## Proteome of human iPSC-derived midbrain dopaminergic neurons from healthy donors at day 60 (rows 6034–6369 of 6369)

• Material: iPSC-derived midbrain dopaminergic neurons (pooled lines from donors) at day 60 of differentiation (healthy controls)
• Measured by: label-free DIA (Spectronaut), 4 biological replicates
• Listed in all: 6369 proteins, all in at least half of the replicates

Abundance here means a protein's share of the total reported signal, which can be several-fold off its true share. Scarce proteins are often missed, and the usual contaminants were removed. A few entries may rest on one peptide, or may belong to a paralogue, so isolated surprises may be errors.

rank	gene_name	name	share (ppm)
6034	MAB21L1	Putative nucleotidyltransferase MAB21L1	3.3
6035	WWOX	WW domain-containing oxidoreductase	3.3
6036	CERCAM	Inactive glycosyltransferase 25 family member 3	3.3
6037	TCF4	Transcription factor 4	3.3
6038	EPHA7	Ephrin type-A receptor 7	3.3
6039	TCEA2	Transcription elongation factor A protein 2	3.3
6040	RNASEL	2-5A-dependent ribonuclease	3.3
6041	SYBU	Syntabulin	3.3
6042	TAOK2	Serine/threonine-protein kinase TAO2	3.3
6043	LRP2	Low-density lipoprotein receptor-related protein 2	3.3
6044	METTL14	N(6)-adenosine-methyltransferase non-catalytic subunit METTL14	3.3
6045	EML6	Echinoderm microtubule-associated protein-like 6	3.3
6046	CHUK	Inhibitor of nuclear factor kappa-B kinase subunit alpha	3.3
6047	STON1	Stonin-1	3.3
6048	NR2C2	Nuclear receptor subfamily 2 group C member 2	3.2
6049	PNMA8A	Paraneoplastic antigen-like protein 8A	3.2
6050	IFT80	Intraflagellar transport protein 80 homolog	3.2
6051	GSTCD	Glutathione S-transferase C-terminal domain-containing protein	3.2
6052	SNX16	Sorting nexin-16	3.2
6053	FGF12	Fibroblast growth factor 12	3.2
6054	DTNB	Dystrobrevin beta	3.2
6055	GDPGP1	GDP-D-glucose phosphorylase 1	3.2
6056	SLC35F1	Solute carrier family 35 member F1	3.2
6057	UTP15	U3 small nucleolar RNA-associated protein 15 homolog	3.2
6058	CGNL1	Cingulin-like protein 1	3.2
6059	MTTP	Microsomal triglyceride transfer protein large subunit	3.2
6060	ITPKB	Inositol-trisphosphate 3-kinase B	3.2
6061	FAHD2A	Oxaloacetate tautomerase FAHD2A, mitochondrial	3.2
6062	PARD6B	Partitioning defective 6 homolog beta	3.2
6063	SLC45A1	Proton-associated sugar transporter A	3.2
6064	RBL2	Retinoblastoma-like protein 2	3.2
6065	PDCD11	Protein RRP5 homolog	3.2
6066	YEATS4	YEATS domain-containing protein 4	3.1
6067	SDE2	Splicing regulator SDE2	3.1
6068	NOC3L	Nucleolar complex protein 3 homolog	3.1
6069	MED22	Mediator of RNA polymerase II transcription subunit 22	3.1
6070	HTATIP2	Protein HTATIP2	3.1
6071	MNT	Max-binding protein MNT	3.1
6072	RBPMS	RNA-binding protein with multiple splicing	3
6073	RHOJ	Rho-related GTP-binding protein RhoJ	3
6074	TBP	TATA-box-binding protein	3
6075	DAB1	Disabled homolog 1	3
6076	XKR4	XK-related protein 4	3
6077	FAM89B	Leucine repeat adapter protein 25	3
6078	KIRREL3	Kin of IRRE-like protein 3	3
6079	PATL1	Protein PAT1 homolog 1	3
6080	GCFC2	Intron Large complex component GCFC2	3
6081	FBXO6	F-box only protein 6	3
6082	FBXL8	F-box/LRR-repeat protein 8	3
6083	BLTP3B	Bridge-like lipid transfer protein family member 3B	3
6084	GABRG1	Gamma-aminobutyric acid receptor subunit gamma-1	3
6085	CARD19	Caspase recruitment domain-containing protein 19	3
6086	COA1	Cytochrome c oxidase assembly factor 1 homolog	3
6087	TSEN15	tRNA-splicing endonuclease subunit Sen15	3
6088	PDE5A	cGMP-specific 3',5'-cyclic phosphodiesterase	2.9
6089	PAK5	Serine/threonine-protein kinase PAK 5	2.9
6090	TRIM24	Transcription intermediary factor 1-alpha	2.9
6091	RASA3	Ras GTPase-activating protein 3	2.9
6092	UBR2	E3 ubiquitin-protein ligase UBR2	2.9
6093	HEPH	Hephaestin	2.9
6094	LHFPL4	LHFPL tetraspan subfamily member 4 protein	2.9
6095	SPARCL1	SPARC-like protein 1	2.9
6096	NOC4L	Nucleolar complex protein 4 homolog	2.9
6097	ELP4	Elongator complex protein 4	2.9
6098	CEP97	Centrosomal protein of 97 kDa	2.8
6099	IFT20	Intraflagellar transport protein 20 homolog	2.8
6100	FARP2	FERM, ARHGEF and pleckstrin domain-containing protein 2	2.8
6101	GALNT10	Polypeptide N-acetylgalactosaminyltransferase 10	2.8
6102	PHF3	PHD finger protein 3	2.8
6103	FYTTD1	UAP56-interacting factor	2.8
6104	URGCP	Up-regulator of cell proliferation	2.8
6105	AFTPH	Aftiphilin	2.8
6106	SMC4	Structural maintenance of chromosomes protein 4	2.8
6107	ZC3H7A	Zinc finger CCCH domain-containing protein 7A	2.8
6108	RNF121	E3 ubiquitin ligase RNF121	2.8
6109	IDNK	Probable gluconokinase	2.7
6110	MIGA1	Mitoguardin 1	2.7
6111	TADA1	Transcriptional adapter 1	2.7
6112	ANKRD16	Ankyrin repeat domain-containing protein 16	2.7
6113	NSMCE3	Non-structural maintenance of chromosomes element 3 homolog	2.7
6114	SALL2	Sal-like protein 2	2.7
6115	ORC3	Origin recognition complex subunit 3	2.7
6116	SPINDOC	Spindlin interactor and repressor of chromatin-binding protein	2.7
6117	RRP12	RRP12-like protein	2.7
6118	PRICKLE2	Prickle-like protein 2	2.7
6119	ITGB8	Integrin beta-8	2.6
6120	RRM2	Ribonucleoside-diphosphate reductase subunit M2	2.6
6121	LIG4	DNA ligase 4	2.6
6122	MAN1A1	Mannosyl-oligosaccharide 1,2-alpha-mannosidase IA	2.6
6123	TEX2	Testis-expressed protein 2	2.6
6124	LIMD1	LIM domain-containing protein 1	2.6
6125	AHDC1	Transcription factor Gibbin	2.5
6126	PCDHGC4	Protocadherin gamma-C4	2.5
6127	FAM117B	Protein FAM117B	2.5
6128	GMEB2	Glucocorticoid modulatory element-binding protein 2	2.5
6129	C7orf25	UPF0415 protein C7orf25	2.5
6130	ULBP3	UL16-binding protein 3	2.5
6131	SNX21	Sorting nexin-21	2.5
6132	SLC23A2	Solute carrier family 23 member 2	2.5
6133	CFAP53	Cilia- and flagella-associated protein 53	2.5
6134	AMPD3	AMP deaminase 3	2.5
6135	DHFR/DHFR2	Dihydrofolate reductase	2.5
6136	NCBP2AS2	Protein NCBP2AS2	2.5
6137	FEZ2	Fasciculation and elongation protein zeta-2	2.4
6138	WDR35	WD repeat-containing protein 35	2.4
6139	ADAMTS1	A disintegrin and metalloproteinase with thrombospondin motifs 1	2.4
6140	AZI2	5-azacytidine-induced protein 2	2.4
6141	PIK3CB	Phosphatidylinositol 4,5-bisphosphate 3-kinase catalytic subunit beta isoform	2.4
6142	RBM27	RNA-binding protein 27	2.4
6143	B4GALT7	Beta-1,4-galactosyltransferase 7	2.4
6144	SP3	Transcription factor Sp3	2.4
6145	IMPA2	Inositol monophosphatase 2	2.4
6146	TRAF3IP1	TRAF3-interacting protein 1	2.4
6147	OGFOD2	2-oxoglutarate and iron-dependent oxygenase domain-containing protein 2	2.4
6148	APC	Adenomatous polyposis coli protein	2.4
6149	AIF1L	Allograft inflammatory factor 1-like	2.4
6150	IFT46	Intraflagellar transport protein 46 homolog	2.4
6151	PIP5K1A	Phosphatidylinositol 4-phosphate 5-kinase type-1 alpha	2.4
6152	RBM19	Probable RNA-binding protein 19	2.3
6153	DKK2	Dickkopf-related protein 2	2.3
6154	NFXL1	NF-X1-type zinc finger protein NFXL1	2.3
6155	DEPTOR	DEP domain-containing mTOR-interacting protein	2.3
6156	EED	Polycomb protein EED	2.3
6157	FGD1	FYVE, RhoGEF and PH domain-containing protein 1	2.3
6158	MINDY4	Probable ubiquitin carboxyl-terminal hydrolase MINDY-4	2.3
6159	MTM1	Myotubularin	2.3
6160	USP35	Ubiquitin carboxyl-terminal hydrolase 35	2.2
6161	AKAP7	A-kinase anchor protein 7 isoform gamma	2.2
6162	OR13H1	Olfactory receptor 13H1	2.2
6163	PEAK1	Inactive tyrosine-protein kinase PEAK1	2.2
6164	RCCD1	RCC1 domain-containing protein 1	2.2
6165	RAB25	Ras-related protein Rab-25	2.2
6166	IFT88	Intraflagellar transport protein 88 homolog	2.2
6167	PTPN13	Tyrosine-protein phosphatase non-receptor type 13	2.2
6168	ITPR2	Inositol 1,4,5-trisphosphate-gated calcium channel ITPR2	2.1
6169	SNX13	Sorting nexin-13	2.1
6170	THADA	tRNA (32-2'-O)-methyltransferase regulator THADA	2.1
6171	MAP3K20	Mitogen-activated protein kinase kinase kinase 20	2.1
6172	ABCC10	ATP-binding cassette sub-family C member 10	2.1
6173	POLR2J/POLR2J2/POLR2J3	DNA-directed RNA polymerase II subunit RPB11-a	2.1
6174	MEGF8	Multiple epidermal growth factor-like domains protein 8	2.1
6175	CDKN2A/CDKN2B	Cyclin-dependent kinase inhibitor 2A	2.1
6176	GAS7	Growth arrest-specific protein 7	2.1
6177	OSBPL5	Oxysterol-binding protein-related protein 5	2.1
6178	GPT2	Alanine aminotransferase 2	2.1
6179	SEMA3E	Semaphorin-3E	2.1
6180	HEATR5A	HEAT repeat-containing protein 5A	2.1
6181	CARMIL1	F-actin-uncapping protein LRRC16A	2.1
6182	SLC35F2	Solute carrier family 35 member F2	2.1
6183	IL13RA2	Interleukin-13 receptor subunit alpha-2	2.1
6184	PALMD	Palmdelphin	2
6185	ZNF814/ZNF264/ZNF749/…	Zinc finger protein 814	2
6186	CACNG5	Voltage-dependent calcium channel gamma-5 subunit	2
6187	RMND5A	E3 ubiquitin-protein transferase RMND5A	2
6188	ORC2	Origin recognition complex subunit 2	2
6189	SUDS3	Sin3 histone deacetylase corepressor complex component SDS3	2
6190	MAN2A2	Alpha-mannosidase 2x	2
6191	CNTNAP3B/CNTNAP3	Contactin-associated protein-like 3B	1.9
6192	TMEM160	Transmembrane protein 160	1.9
6193	LAMA5	Laminin subunit alpha-5	1.9
6194	ARNT2	Aryl hydrocarbon receptor nuclear translocator 2	1.9
6195	JAKMIP2	Janus kinase and microtubule-interacting protein 2	1.9
6196	POLR3C	DNA-directed RNA polymerase III subunit RPC3	1.9
6197	SDR16C5	Epidermal retinol dehydrogenase 2	1.9
6198	CA14	Carbonic anhydrase 14	1.9
6199	QRSL1	Glutamyl-tRNA(Gln) amidotransferase subunit A, mitochondrial	1.9
6200	SPHK1	Sphingosine kinase 1	1.9
6201	LACC1	Purine nucleoside phosphorylase LACC1	1.9
6202	GYG2	Glycogenin-2	1.8
6203	WDR59	GATOR2 complex protein WDR59	1.8
6204	PHLDA1	Pleckstrin homology-like domain family A member 1	1.8
6205	WWC3	Protein WWC3	1.8
6206	RRP15	RRP15-like protein	1.8
6207	DIO3	Thyroxine 5-deiodinase	1.8
6208	FAM200C	Protein FAM200C	1.8
6209	PRIM2	DNA primase large subunit	1.8
6210	STX3	Syntaxin-3	1.8
6211	AKAP1	A-kinase anchor protein 1, mitochondrial	1.8
6212	MED1	Mediator of RNA polymerase II transcription subunit 1	1.8
6213	EDRF1	Erythroid differentiation-related factor 1	1.7
6214	RSL1D1	Ribosomal L1 domain-containing protein 1	1.7
6215	USF2	Upstream stimulatory factor 2	1.7
6216	SMUG1	Single-strand selective monofunctional uracil DNA glycosylase	1.7
6217	XPO6	Exportin-6	1.7
6218	CA3	Carbonic anhydrase 3	1.7
6219	RPS6KA4	Ribosomal protein S6 kinase alpha-4	1.7
6220	DCAF5	DDB1- and CUL4-associated factor 5	1.7
6221	SREBF2	Sterol regulatory element-binding protein 2	1.7
6222	FGF1	Fibroblast growth factor 1	1.7
6223	BMP1	Bone morphogenetic protein 1	1.6
6224	IFT81	Intraflagellar transport protein 81 homolog	1.6
6225	EHMT1	Histone-lysine N-methyltransferase EHMT1	1.6
6226	PLEK	Pleckstrin	1.6
6227	RETREG1	Reticulophagy regulator 1	1.6
6228	TJP2	Tight junction protein 2	1.6
6229	ATF7	Cyclic AMP-dependent transcription factor ATF-7	1.6
6230	MAP3K4	Mitogen-activated protein kinase kinase kinase 4	1.6
6231	IFT57	Intraflagellar transport protein 57 homolog	1.6
6232	CPNE4	Copine-4	1.6
6233	ZEB1	Zinc finger E-box-binding homeobox 1	1.5
6234	CHD1L	Chromodomain-helicase-DNA-binding protein 1-like	1.5
6235	D2HGDH	D-2-hydroxyglutarate dehydrogenase, mitochondrial	1.5
6236	PLAT	Tissue-type plasminogen activator	1.5
6237	SLTM	SAFB-like transcription modulator	1.5
6238	DENND5A	DENN domain-containing protein 5A	1.5
6239	TTC17	Tetratricopeptide repeat protein 17	1.5
6240	UBA52	Ubiquitin-ribosomal protein eL40 fusion protein	1.5
6241	ENGASE	Cytosolic endo-beta-N-acetylglucosaminidase	1.5
6242	EPHA2	Ephrin type-A receptor 2	1.5
6243	SYNC	Syncoilin	1.4
6244	HLA-E	HLA class I histocompatibility antigen, alpha chain E	1.4
6245	VRK1	Serine/threonine-protein kinase VRK1	1.4
6246	SPHK2	Sphingosine kinase 2	1.4
6247	ERN1	Serine/threonine-protein kinase/endoribonuclease IRE1	1.4
6248	NELL2	Protein kinase C-binding protein NELL2	1.4
6249	SNX33	Sorting nexin-33	1.3
6250	PDGFC	Platelet-derived growth factor C	1.3
6251	SPA17	Sperm surface protein Sp17	1.3
6252	EVI5	Ecotropic viral integration site 5 protein homolog	1.3
6253	DENND5B	DENN domain-containing protein 5B	1.3
6254	ARHGAP26	Rho GTPase-activating protein 26	1.3
6255	PUM3	Pumilio homolog 3	1.3
6256	NTRK1	High affinity nerve growth factor receptor	1.3
6257	WIF1	Wnt inhibitory factor 1	1.3
6258	COLGALT2	Procollagen galactosyltransferase 2	1.3
6259	GRM8	Metabotropic glutamate receptor 8	1.3
6260	TNIP1	TNFAIP3-interacting protein 1	1.3
6261	GHDC	GH3 domain-containing protein	1.3
6262	LINC02872	Uncharacterized protein encoded by LINC02872	1.3
6263	ORC4	Origin recognition complex subunit 4	1.2
6264	MEGF10	Multiple epidermal growth factor-like domains protein 10	1.2
6265	OGFOD3	2-oxoglutarate and iron-dependent oxygenase domain-containing protein 3	1.2
6266	PEMT	Phosphatidylethanolamine N-methyltransferase	1.2
6267	MMP17	Matrix metalloproteinase-17	1.2
6268	TGFB3	Transforming growth factor beta-3 proprotein	1.2
6269	SERPING1	Plasma protease C1 inhibitor	1.2
6270	MIB1	E3 ubiquitin-protein ligase MIB1	1.2
6271	DTD2	D-aminoacyl-tRNA deacylase 2	1.2
6272	TMEM39A	Transmembrane protein 39A	1.2
6273	RBM7	RNA-binding protein 7	1.1
6274	SELENOO	Protein adenylyltransferase SelO, mitochondrial	1.1
6275	RHPN2	Rhophilin-2	1.1
6276	HPS6	BLOC-2 complex member HPS6	1.1
6277	ARL5A	ADP-ribosylation factor-like protein 5A	1.1
6278	GSTT1	Glutathione S-transferase theta-1	1
6279	HSD11B1L	Hydroxysteroid 11-beta-dehydrogenase 1-like protein	1
6280	ERCC1	DNA excision repair protein ERCC-1	1
6281	ARHGEF16	Rho guanine nucleotide exchange factor 16	1
6282	MAP7	Ensconsin	0.99
6283	IFT70A/IFT70B	Intraflagellar transport protein 70A	0.98
6284	CELSR1	Cadherin EGF LAG seven-pass G-type receptor 1	0.97
6285	IFT56	Intraflagellar transport protein 56	0.97
6286	FIBIN	Fin bud initiation factor homolog	0.97
6287	DUS1L	tRNA-dihydrouridine(16/17) synthase [NAD(P)(+)]-like	0.97
6288	ZBTB14	Zinc finger and BTB domain-containing protein 14	0.93
6289	DCP1B	mRNA-decapping enzyme 1B	0.92
6290	LRRC14	Leucine-rich repeat-containing protein 14	0.92
6291	CLEC18A/CLEC18B/CLEC18C	C-type lectin domain family 18 member A	0.91
6292	NCAPD2	Condensin complex subunit 1	0.9
6293	SUPT20H	Transcription factor SPT20 homolog	0.9
6294	CTNNAL1	Alpha-catulin	0.89
6295	GPD1	Glycerol-3-phosphate dehydrogenase [NAD(+)], cytoplasmic	0.89
6296	G6PC3	Glucose-6-phosphatase 3	0.88
6297	C4A	Complement C4-A	0.87
6298	ECE2/EEF1AKMT4-ECE2	Endothelin-converting enzyme 2	0.86
6299	ATXN1	Ataxin-1	0.85
6300	INTS4	Integrator complex subunit 4	0.83
6301	NHSL1	NHS-like protein 1	0.82
6302	HERC2	E3 ubiquitin-protein ligase HERC2	0.82
6303	ERVK-18	Endogenous retrovirus group K member 18 Pol protein	0.8
6304	PDE1C	Dual specificity calcium/calmodulin-dependent 3',5'-cyclic nucleotide phosphodiesterase 1C	0.8
6305	LMTK2	Serine/threonine-protein kinase LMTK2	0.77
6306	GLDC	Glycine dehydrogenase (decarboxylating), mitochondrial	0.77
6307	RHOBTB3	Rho-related BTB domain-containing protein 3	0.76
6308	RRP1	Ribosomal RNA processing protein 1 homolog A	0.76
6309	DNAJB12	DnaJ homolog subfamily B member 12	0.76
6310	NPRL2	GATOR1 complex protein NPRL2	0.75
6311	SLC16A7	Monocarboxylate transporter 2	0.74
6312	MOCS2	Molybdopterin synthase catalytic subunit	0.68
6313	KLHL7	Kelch-like protein 7	0.68
6314	C1QTNF6	Complement C1q tumor necrosis factor-related protein 6	0.61
6315	CNEP1R1	Nuclear envelope phosphatase-regulatory subunit 1	0.61
6316	CPNE2	Copine-2	0.61
6317	PRKD1	Serine/threonine-protein kinase D1	0.6
6318	ITGBL1	Integrin beta-like protein 1	0.59
6319	PAX6	Paired box protein Pax-6	0.58
6320	SLIT3	Slit homolog 3 protein	0.57
6321	ST3GAL4	CMP-N-acetylneuraminate-beta-galactosamide-alpha-2,3-sialyltransferase 4	0.56
6322	RB1	Retinoblastoma-associated protein	0.56
6323	ACTN2	Alpha-actinin-2	0.49
6324	PXYLP1	2-phosphoxylose phosphatase 1	0.45
6325	GNG11	Guanine nucleotide-binding protein G(I)/G(S)/G(O) subunit gamma-11	0.41
6326	AP5B1	AP-5 complex subunit beta-1	0.41
6327	PHKA2	Phosphorylase b kinase regulatory subunit alpha, liver isoform	0.39
6328	PLAUR	Urokinase plasminogen activator surface receptor	0.39
6329	PARP14	Protein mono-ADP-ribosyltransferase PARP14	0.35
6330	LCMT2	tRNA wybutosine-synthesizing protein 4	0.31
6331	KRIT1	Krev interaction trapped protein 1	0.31
6332	RTL8B	Retrotransposon Gag-like protein 8B	0.31
6333	SLC39A9	Zinc transporter ZIP9	0.3
6334	COX6A2	Cytochrome c oxidase subunit 6A2, mitochondrial	0.29
6335	EFHD1	EF-hand domain-containing protein D1	0.26
6336	RNF149	E3 ubiquitin-protein ligase RNF149	0.25
6337	SIPA1L1	Signal-induced proliferation-associated 1-like protein 1	0.25
6338	ACBD7	Acyl-CoA-binding domain-containing protein 7	0.25
6339	ARHGDIG	Rho GDP-dissociation inhibitor 3	0.24
6340	STC2	Stanniocalcin-2	0.23
6341	PDE8A	High affinity cAMP-specific and IBMX-insensitive 3',5'-cyclic phosphodiesterase 8A	0.21
6342	HAUS8	HAUS augmin-like complex subunit 8	0.18
6343	PLXDC1	Plexin domain-containing protein 1	0.17
6344	MED27	Mediator of RNA polymerase II transcription subunit 27	0.16
6345	USP6NL	USP6 N-terminal-like protein	0.16
6346	REN	Renin	0.15
6347	CLN6	Ceroid-lipofuscinosis neuronal protein 6	0.15
6348	MED17	Mediator of RNA polymerase II transcription subunit 17	0.15
6349	ALG3	Dol-P-Man:Man(5)GlcNAc(2)-PP-Dol alpha-1,3-mannosyltransferase	0.13
6350	HS6ST1	Heparan-sulfate 6-O-sulfotransferase 1	0.12
6351	CRB2	Protein crumbs homolog 2	0.12
6352	PLEKHG4B	Pleckstrin homology domain-containing family G member 4B	0.12
6353	CASC3	Protein CASC3	0.1
6354	PEX2	Peroxisome biogenesis factor 2	0.09
6355	NOTCH1	Neurogenic locus notch homolog protein 1	0.014
6356	SLC15A4	Solute carrier family 15 member 4	0.0097
6357	PLEKHA7	Pleckstrin homology domain-containing family A member 7	0.0051
6358	ATRX	Transcriptional regulator ATRX	0.0044
6359	PTX3	Pentraxin-related protein PTX3	0.0038
6360	GDA	Guanine deaminase	0.0037
6361	MAP2K7	Dual specificity mitogen-activated protein kinase kinase 7	0.0037
6362	WRAP53	Telomerase Cajal body protein 1	0.0037
6363	SEMA5B	Semaphorin-5B	0.0036
6364	PRODH	Proline dehydrogenase 1, mitochondrial	0.0035
6365	CCL2	C-C motif chemokine 2	0.0035
6366	DENND4C	DENN domain-containing protein 4C	0.0034
6367	GALNT13	Polypeptide N-acetylgalactosaminyltransferase 13	0.0033
6368	MMRN1	Multimerin-1	0.0033
6369	GPC3	Glypican-3	0.0029